Title: NCU10051, nitric oxide dioxygenase, Neurospora crassa

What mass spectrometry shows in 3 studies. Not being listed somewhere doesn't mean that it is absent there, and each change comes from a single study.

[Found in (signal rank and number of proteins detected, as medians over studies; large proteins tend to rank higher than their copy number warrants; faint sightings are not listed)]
• cultured cells: no. 130 of 3200 (2 studies, 50 to 210)
• mycelium: no. 350 of 3600 (1 study)
• conidia: no. 440 of 3600 (1 study)